## SCAMP4, Secretory carrier-associated membrane protein, Gallus gallus [E1BQX4]

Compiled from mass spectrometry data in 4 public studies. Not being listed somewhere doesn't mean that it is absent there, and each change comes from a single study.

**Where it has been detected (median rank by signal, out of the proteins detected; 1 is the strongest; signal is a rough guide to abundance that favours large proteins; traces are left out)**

  brain: #3600 of 6300 (1 study)
  DT40 cells: #4200 of 6100 (1 study)

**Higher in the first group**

  day 15 vs day 1 of chondrogenic culture [chondrogenic micromass cultures from chicken embryonic limb bud chondroprogenitor cells]: 2.3x (n=3)
  day 6 vs day 1 of chondrogenic culture [chondrogenic micromass cultures from chicken embryonic limb bud chondroprogenitor cells]: 1.8x (n=3)

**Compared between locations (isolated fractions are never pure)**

  migrasomes (collagen) vs cell body [Gallus gallus embryo cells]: 2.1x higher (n=3)